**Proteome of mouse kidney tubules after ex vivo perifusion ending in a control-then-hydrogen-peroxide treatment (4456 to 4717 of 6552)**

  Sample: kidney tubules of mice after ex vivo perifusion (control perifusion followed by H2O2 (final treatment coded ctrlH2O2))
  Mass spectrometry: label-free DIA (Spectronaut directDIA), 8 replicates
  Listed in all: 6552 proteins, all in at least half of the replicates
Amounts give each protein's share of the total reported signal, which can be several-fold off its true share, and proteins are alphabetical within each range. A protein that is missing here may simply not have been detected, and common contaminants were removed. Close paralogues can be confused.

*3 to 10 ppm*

  Aagab
  Abcc1
  Acaca
  Adap1
  Adcy9
  Afap1
  Agap1
  Akap17a
  Akap9
  Aldh1a1
  Alg11
  Ampd3
  Ankib1
  Ankrd27
  Apbb2
  Apob
  Arhgap10
  Arhgef28
  Armc8
  Ascc3
  Asrgl1
  Atp11b
  B9d2
  Bag3
  Bag5
  Bcl7a
  Bend5
  Bnip3l
  Braf
  Ca1
  Cant1
  Cbl
  Cc2d1a
  Ccdc86
  Cdcp1
  Cdk16
  Cetn2
  Cggbp1
  Chkb
  Chtop
  Cldnd1
  Cln5
  Cnnm3
  Commd8
  Cpeb4
  Cpsf1
  Cstf1
  Cyth1
  Dcun1d3
  Ddx18
  Dennd6a
  Depdc7
  Dgkq
  Diaph2
  Dis3l2
  Dnaaf5
  Dnah11
  Dnajc30
  Dnajc9
  Dpp9
  Dtnbp1
  Dusp22
  Dusp3
  Dut
  Edc3
  Eif2s3y
  Emg1
  Eng
  Epn2
  Etv6
  Exoc5
  Fabp1
  Fam185a
  Fam241b
  Fastkd5
  Fgd5
  Fig4
  Fkbp15
  Fkrp
  Fn1
  Fnbp1
  Fndc3a
  Fuom
  Gatad2b
  Ggh
  Git1
  Gnaz
  Gtf2f1
  Gtf3c3
  Gtpbp10
  Hdac10
  Hnf4a
  Il12b
  Ireb2
  Irf2bp2
  Itga7
  Itgb5
  Itgb8
  Itsn1
  Kdsr
  Kif1c
  Kif3b
  Klhl22
  Larp1b
  Lss
  Maea
  Mcfd2
  Mepce
  Mgat4b
  Mgrn1
  Mib1
  Mief1
  Mlxipl
  Morf4l1
  Mrpl50
  Msh6
  Mta3
  Mtmr2
  Mtmr3
  Mtor
  Mtrf1l
  Mtus1
  Myd88
  Naa20
  Nacc2
  Nanp
  Ncoa3
  Ndel1
  Ngef
  Nme4
  Noa1
  Nosip
  Nrbp2
  Osbpl11
  Paox
  Papola
  Pcbp3
  Pcif1
  Pcnt
  Pdcl3
  Pde8a
  Pds5a
  Pdzd8
  Pfdn4
  Pik3r4
  Pikfyve
  Pip4k2b
  Plcl1
  Plod3
  Plrg1
  Polr2g
  Pom121
  Ppm1f
  Ppm1g
  Ppm1l
  Ppp1r8
  Ppp2r1b
  Ppp4r3a
  Prpf38a
  Ptgr1
  Pum1
  Pwp1
  Pxk
  Q91WE4 (UPF0729 protein C18orf32 homolog)
  Rab28
  Rad50
  Rae1
  Ralgapa2
  Ranbp6
  Rapgef3
  Rbm5
  Rbmxl1
  Rcn1
  Relch
  Rhbdf2
  Rictor
  Rmdn2
  Rnaseh2b
  Rnf13
  Rnf213
  RO60
  Rpp30
  Saa1
  Sap130
  Sbf2
  Scaf1
  Sdf2l1
  Sdhaf3
  Secisbp2
  Selenom
  Sema3a
  Senp3
  Serpina1e
  Serpinb6b
  Serpinf1
  Sh3d19
  Shc1
  Skt
  Slc12a4
  Slc22a23
  Slc25a29
  Slc30a5
  Sltm
  Smad4
  Smpd2
  Smu1
  Sncg
  Snrpe
  Snx13
  Snx21
  Spag7
  Spast
  Stim2
  Stk38l
  Stmn1
  Sun1
  Synrg
  Tbc1d22a
  Tbc1d22b
  Tbc1d5
  Tbk1
  Tbl1xr1
  Tcf25
  Tcirg1
  Tdrd3
  Tesc
  Tgfbrap1
  Thoc1
  Thumpd3
  Tle3
  Tmem9b
  Tor1aip1
  Tppp
  Tprkb
  Trim3
  Trip10
  Trps1
  Tsr1
  Ttc39c
  Tulp3
  Ube2h
  Ube2o
  Ubp1
  Ubqln4
  Unc45a
  Upb1
  Upf3b
  Use1
  Usp38
  Uvrag
  Vps37c
  Vtn
  Washc3
  Wdtc1
  Wnk1
  Wnk4
  Wwox
  Xpo5
  Yipf5
  Zbtb20
  Zcchc17
  Znf771